Title: LOC106589632 (Collagen alpha-1(I) chain-like) in Salmo salar

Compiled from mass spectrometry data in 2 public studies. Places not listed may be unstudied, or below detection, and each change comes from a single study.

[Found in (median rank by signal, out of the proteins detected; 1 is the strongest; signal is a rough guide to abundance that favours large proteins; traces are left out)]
foodcrust | #27 of 190 (1 study)
telencephalon | #240 of 9700 (1 study)
cerebellum | #2200 of 9300 (1 study)
pituitary gland | #2200 of 9400 (1 study)
optic tectum | #3200 of 9400 (1 study)